**Danio rerio pdcd11, Protein RRP5 homolog [A0A8M1NCQ8]**

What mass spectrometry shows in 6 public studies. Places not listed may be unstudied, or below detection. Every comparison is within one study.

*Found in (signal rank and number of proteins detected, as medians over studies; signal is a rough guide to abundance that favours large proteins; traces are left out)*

PAC2 cells [no. 1500 of 6400 (1 study)]
endothelial cells [no. 1100 of 2000 (1 study)]
embryo [no. 2400 of 7700 (1 study)]
larval trunk [no. 2600 of 5700 (1 study)]
larva [no. 2800 of 6000 (1 study)]
liver [no. 3000 of 5200 (1 study)]

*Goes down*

day 28 (late stationary phase) vs day 4 (early exponential phase) — zebrafish PAC2 embryonic cell line cultured cells — 1.8x (n=3)
day 18 (early stationary phase) vs day 7 (mid-exponential phase) — zebrafish PAC2 embryonic cell line cultured cells — 1.8x (n=3)